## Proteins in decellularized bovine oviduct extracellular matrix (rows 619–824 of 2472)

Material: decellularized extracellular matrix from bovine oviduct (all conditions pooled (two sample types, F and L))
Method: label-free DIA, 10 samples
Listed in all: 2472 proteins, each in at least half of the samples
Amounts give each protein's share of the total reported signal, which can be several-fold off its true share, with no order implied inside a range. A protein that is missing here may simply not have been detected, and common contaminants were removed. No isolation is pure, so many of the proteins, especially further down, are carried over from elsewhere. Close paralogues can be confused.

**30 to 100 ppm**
A0A3Q1LI44 (Ig-like domain-containing protein); A1BG (Alpha-1B-glycoprotein) [Q2KJF1]; ABI3BP (ABI family, member 3 (NESH) binding protein) [A1L573]; ACAA2 (3-ketoacyl-CoA thiolase, mitochondrial) [Q3T0R7]; ACAT1 (Acetyl-CoA acetyltransferase, mitochondrial) [Q29RZ0]; ACLY (ATP-citrate synthase) [Q32PF2]; ACO1 (Cytoplasmic aconitate hydratase) [Q0VCU1]; ACSF2 (Medium-chain acyl-CoA ligase ACSF2, mitochondrial) [Q17QJ1]; ACTR3 (Actin-related protein 3) [P61157]; ADD1 (Adducin 1) [A0A3Q1N7L7]; ADIPOQ (Adiponectin) [Q3Y5Z3]; AHSG (Alpha-2-HS-glycoprotein) [P12763]; AIFM1 (Apoptosis inducing factor mitochondria associated 1) [E1BJA2]; ALDH6A1 (Methylmalonate-semialdehyde/malonate-semialdehyde dehydrogenase [acylating], mitochondrial) [Q07536]; ANXA11 (Annexin A11) [P27214]; ANXA4 (Annexin A4) [P13214].
AOC3 (Amine oxidase [copper-containing] 3) [Q9TTK6]; AOX1 (Aldehyde oxidase 1) [P48034]; AP2B1 (AP-2 complex subunit beta) [P63009]; API5 (Apoptosis inhibitor 5) [E1BEI0]; ARFIP1 (ADP ribosylation factor interacting protein 1) [A0A3Q1LN78]; ARHGAP1 (Rho GTPase activating protein 1) [F6RWK1]; ARHGEF7 (Rho guanine nucleotide exchange factor 7) [A0A3Q1M694]; ARPC4 (Actin-related protein 2/3 complex subunit 4) [Q148J6]; ARPC5 (Actin-related protein 2/3 complex subunit 5) [Q3SYX9]; ATP2B4 (Plasma membrane calcium-transporting ATPase 4) [D3K0R6]; ATP5F1C (ATP synthase F(1) complex subunit gamma, mitochondrial) [P05631]; ATP5ME (ATP synthase F(0) complex subunit e, mitochondrial) [Q00361]; ATP5PO (ATP synthase peripheral stalk subunit OSCP, mitochondrial) [P13621]; BAG6 (BCL2-associated athanogene 6) [F1MY28]; BCAS2 (Pre-mRNA-splicing factor SPF27) [Q5E9D4]; BCKDHA (2-oxoisovalerate dehydrogenase subunit alpha, mitochondrial) [P11178].
C11HXORF26 (Polysaccharide biosynthesis domain containing 1) [F1MV85]; C13H20ORF12 (Double zinc ribbon and ankyrin repeat domains 1) [A0A3S5ZPC2]; C9 (Complement component C9) [Q3MHN2]; CACYBP (Calcyclin-binding protein) [Q3T168]; CAMK2B (Calcium/calmodulin-dependent protein kinase type II subunit beta) [Q3MHJ9]; CANX (Calnexin) [A7Z066]; CAPN2 (Calpain-2 catalytic subunit) [Q27971]; CCAR2 (Cell cycle and apoptosis regulator 2) [E1B9H3]; CCDC13 (Coiled-coil domain containing 13) [E1BLG9]; CCDC6 (Coiled-coil domain containing 6) [F1N091]; CCT2 (T-complex protein 1 subunit beta) [Q3ZBH0]; CD5L (CD5 molecule like) [A6QNW7]; CDKN2AIPNL (CDKN2AIP N-terminal-like protein) [Q24JY8]; CETN2 (Centrin-2) [Q2TBN3]; CLIC1 (Chloride intracellular channel protein 1) [Q5E9B7]; CNN3 (Calponin-3) [Q32L92].
COPB2 (Coatomer subunit beta') [P35605]; COPG1 (Coatomer subunit gamma-1) [P53620]; COPS4 (COP9 signalosome complex subunit 4) [Q3SZA0]; CORO1C (Coronin) [A2VDN8]; CRKL (CRK like proto-onco, adaptor protein) [G3N016]; CRYZ (Zeta-crystallin) [O97764]; CTNNA1 (Catenin alpha-1) [Q3MHM6]; CTSB (Cathepsin B) [P07688]; DARS1 (Aspartate--tRNA ligase, cytoplasmic) [Q3SYZ4]; DCTN1 (Dynactin subunit 1) [A0A3Q1LJA4]; DNM1 (Dynamin-1) [Q08DF4]; DPY30 (Protein dpy-30 homolog) [Q2NKU6]; DSG2 (Desmoglein 2) [F1MFC2]; DTYMK (dTMP kinase) [F1MJB1]; DYNLL1 (Dynein light chain 1, cytoplasmic) [P61285]; E1BHG5 (Collagen alpha-1(XXI) chain).
EIF3F (Eukaryotic translation initiation factor 3 subunit F) [E1BLZ8]; EIF4A2 (Eukaryotic initiation factor 4A-II) [Q3SZ65]; ELAVL1 (ELAV-like protein) [Q3ZCE2]; EMD (EMD protein) [Q3SX08]; ETFA (Electron transfer flavoprotein subunit alpha, mitochondrial) [Q2KJE4]; ETHE1 (Persulfide dioxygenase ETHE1, mitochondrial) [Q3T094]; FBXO2 (F-box only protein 2) [Q17QK6]; FHL2 (Four and a half LIM domains protein 2) [Q2KI95]; FKBP9 (Peptidyl-prolyl cis-trans isomerase FKBP9) [Q2KJC8]; FLNB (Filamin B) [A0A3Q1M0Y7]; FTH1 (Ferritin heavy chain) [O46414]; FUBP1 (Far upstream element binding protein 1) [A0A3Q1LM31]; G3MXB5 (Ig-like domain-containing protein); G3N0S9 (Sushi domain-containing protein); GALK1 (Galactokinase) [A6H768]; GAPDHS (Glyceraldehyde-3-phosphate dehydrogenase, testis-specific) [Q2KJE5].
GDI1 (Rab GDP dissociation inhibitor alpha) [P21856]; GLUD1 (Glutamate dehydrogenase 1, mitochondrial) [P00366]; GNAO1 (Guanine nucleotide-binding protein G(o) subunit alpha) [P08239]; GNB4 (G protein subunit beta 4) [A5PKD6]; GOT2 (Aspartate aminotransferase, mitochondrial) [P12344]; GPX4 (Phospholipid hydroperoxide glutathione peroxidase) [Q9N2J2]; GSTP1 (Glutathione S-transferase P) [P28801]; H1-0 (Histone H1.0) [Q0IIJ2]; HADH (Hydroxyacyl-CoA dehydrogenase) [F1N338]; HADHA (Enoyl-CoA hydratase) [A0A3Q1NDR1]; HOOK3 (Protein Hook homolog 3) [E1B7Q0]; HP1BP3 (Heterochromatin protein 1-binding protein 3) [Q08DU9]; HPX (Hemopexin) [Q3SZV7]; HRG (Histidine-rich glycoprotein) [F1MKS5]; HRMT1L2 (Protein arginine methyltransferase 1) [A0A3Q1MR38]; HSD17B8 (Hydroxysteroid 17-beta dehydrogenase 8) [Q32S21].
HSPA12B (Heat shock protein family A (Hsp70) member 12B) [A0A3Q1MFK9]; HSPA4 (Heat shock 70 kDa protein 4) [E1BBY7]; HTRA2 (Serine protease HTRA2, mitochondrial) [A0JNK3]; HYOU1 (Hypoxia up-regulated 1) [A0A3Q1M930]; IMPDH1 (Inosine-5'-monophosphate dehydrogenase 1) [A0JNA3]; ITGA6 (Integrin subunit alpha 6) [A0A3Q1M8K4]; ITGA8 (Integrin subunit alpha 8) [E1BNM2]; KPNB1 (Karyopherin subunit beta 1) [E1BFV0]; LAP3 (Cytosol aminopeptidase) [P00727]; LMOD1 (LMOD1 protein) [A4IFK3]; LOC515358 (Malignant T-cell-amplified sequence) [A6QLG1]; LRRC17 (Leucine rich repeat containing 17) [A0A3Q1NAS6]; LSM1 (U6 snRNA-associated Sm-like protein LSm1) [Q5E9Z8]; MAPK1 (Mitogen-activated protein kinase 1) [P46196]; MCAM (Melanoma cell adhesion molecule) [E1BHQ9]; MMRN2 (Multimerin 2) [E1BJW3].
MPO (MPO protein) [A6QPT4]; MTHFD1 (C-1-tetrahydrofolate synthase, cytoplasmic) [A4FUD0]; MYEF2 (Myelin expression factor 2) [A0A3Q1LY89]; NAP1L1 (Nucleosome assembly protein 1-like 1) [A6H767]; NAP1L4 (Nucleosome assembly protein 1-like 4) [Q2TA40]; NAXD (ATP-dependent (S)-NAD(P)H-hydrate dehydratase) [E1BNQ4]; NDUFB10 (NADH dehydrogenase [ubiquinone] 1 beta subcomplex subunit 10) [Q02373]; NDUFS8 (NADH dehydrogenase [ubiquinone] iron-sulfur protein 8, mitochondrial) [P42028]; NHERF1 (Na(+)/H(+) exchange regulatory cofactor NHE-RF1) [Q3SZK8]; NSFL1C (NSFL1 cofactor p47) [Q3SZC4]; NUBP2 (Cytosolic Fe-S cluster assembly factor NUBP2) [Q3MHY6]; NUDT5 (Nudix hydrolase 5) [Q17QX0]; NUMA1 (Nuclear mitotic apparatus protein 1) [F1N7I5]; NUP62 (Nucleoporin 62) [A0A3Q1M9H9]; OXCT1 (Succinyl-CoA:3-ketoacid-coenzyme A transferase) [Q24JZ7]; PA2G4 (Proliferation-associated 2G4) [Q3ZBH5].
PABPC1 (Polyadenylate-binding protein 1) [P61286]; PACSIN2 (Protein kinase C and casein kinase substrate in neurons 2) [A0A3Q1LY20]; PAFAH1B1 (Platelet-activating factor acetylhydrolase IB subunit beta) [P43033]; PAFAH1B3 (Platelet-activating factor acetylhydrolase IB subunit alpha1) [Q29460]; PDCD6 (PDCD6 protein) [Q1LZ81]; PDLIM1 (PDZ and LIM domain protein 1) [Q5E9E1]; PDXDC1 (Pyridoxal-dependent decarboxylase domain-containing protein 1) [A7MBC2]; PFN1 (Profilin-1) [P02584]; PI15 (Peptidase inhibitor 15) [G5E5M9]; PLXNB2 (Plexin B2) [A0A3Q1MQ74]; PODN (Podocan) [E1BHH6]; POLR1C (DNA-directed RNA polymerases I and III subunit RPAC1) [Q32L22]; POLR1D (DNA-directed RNA polymerases I and III subunit RPAC2) [Q1RMG8]; POLR2E (DNA-directed RNA polymerases I, II, and III subunit RPABC1) [Q2T9T3]; POSTN (Periostin) [Q2KJC7]; PPL (Periplakin) [F1N2K8].
PPP1R7 (Protein phosphatase 1 regulatory subunit 7) [Q3T0W4]; PRDX6 (Peroxiredoxin-6) [O77834]; PRKAR2A (cAMP-dependent protein kinase type II-alpha regulatory subunit) [P00515]; PSMA2 (Proteasome subunit alpha type-2) [Q3T0Y5]; PSMB1 (Proteasome subunit beta type-1) [Q2TBX6]; PSMB9 (Proteasome subunit beta type-9) [Q3SZC2]; PTI (Pancreatic trypsin inhibitor) [A6QPK7]; RAB14 (Ras-related protein Rab-14) [Q3ZBG1]; RABL2B (RAB, member of RAS onco family like 2B) [Q3SZT5]; RAC1 (Ras-related C3 botulinum toxin substrate 1) [P62998]; RAD23B (UV excision repair protein RAD23 homolog B) [Q29RK4]; RNASEH2C (Ribonuclease H2 subunit C) [Q2M2U4]; RPA2 (Replication protein A2) [Q2KI86]; RPL10 (Large ribosomal subunit protein uL16) [Q9XSI3]; RPL11 (Large ribosomal subunit protein uL5) [Q3T087]; RPL12 (Large ribosomal subunit protein uL11) [P61284].
RPL23 (Large ribosomal subunit protein uL14) [Q3T057]; RPL27A (Large ribosomal subunit protein uL15) [Q56K03]; RPL3 (Large ribosomal subunit protein uL3) [P39872]; RPL4 (Large ribosomal subunit protein uL4) [Q58DW0]; RPL7 (Large ribosomal subunit protein uL30) [Q58DT1]; RPL8 (Large ribosomal subunit protein uL2) [Q3T0S6]; RPS15A (Small ribosomal subunit protein uS8) [Q76I82]; RPS2 (Small ribosomal subunit protein uS5) [O18789]; RPS28 (Small ribosomal subunit protein eS28) [Q56JX6]; RRAS (RAS related) [Q2TBH2]; RTRAF (RNA transcription, translation and transport factor protein) [Q3T0S7]; SAA3 (Serum amyloid A-3 protein) [Q8SQ28]; SERPINF2 (Alpha-2-antiplasmin) [P28800]; SET (SET nuclear oncogene) [Q2TBR3]; SGTA (Small glutamine-rich tetratricopeptide repeat-containing protein alpha) [Q32LM2]; SH3BGRL3 (SH3 domain-binding glutamic acid-rich-like protein 3) [Q3ZCL8].
SH3GL1 (Endophilin-A2) [Q2KJA1]; SLC25A3 (Solute carrier family 25 member 3) [P12234]; SNX2 (Sorting nexin-2) [Q2TBW7]; SNX9 (Sorting nexin) [A0A3Q1LUG5]; SORBS3 (Sorbin and SH3 domain containing 3) [A0A3Q1LIZ0]; SQSTM1 (Sequestosome 1) [A7E3V0]; SRSF10 (FUS interacting protein (Serine/arginine-rich) 1) [Q3ZBU5]; ST13 (Heat shock 70kD protein binding protein) [A7E3S8]; STRAP (Serine-threonine kinase receptor-associated protein) [Q5E959]; STRN (Striatin) [A0A3Q1MGW7]; SUCLA2 (Succinate--CoA ligase [ADP-forming] subunit beta, mitochondrial) [Q148D5]; SUMO2/SUMO3 (Small ubiquitin-related modifier 2) [P61955]; SVIL (Supervillin) [O46385]; SYNCRIP (Synaptotagmin binding cytoplasmic RNA interacting protein) [A0A3Q1M326]; TF (Serotransferrin) [Q29443]; THBS1 (Thrombospondin-1) [Q28178].
TLN2 (Talin 2) [F1MQI1]; TOLLIP (Toll-interacting protein) [Q2LGB5]; TOR1AIP1 (Torsin-1A-interacting protein 1) [F1N4E5]; TTR (Transthyretin) [O46375]; UBA1 (Ubiquitin-like modifier-activating enzyme 1) [A3KMV5]; UBE2I (SUMO-conjugating enzyme UBC9) [A6H744]; UGDH (UDP-glucose 6-dehydrogenase) [P12378]; UGP2 (UTP--glucose-1-phosphate uridylyltransferase) [Q07130]; UNC119B (Unc-119 lipid binding chaperone B) [E1BIZ3]; UQCRB (Cytochrome b-c1 complex subunit 7) [P00129]; USO1 (General vesicular transport factor p115) [P41541]; UTRN (Utrophin) [F1MRT9]; WDR77 (Methylosome protein WDR77) [Q5E9I7]; ZNRD2 (Zinc ribbon domain containing 2) [A0A3Q1MUH5].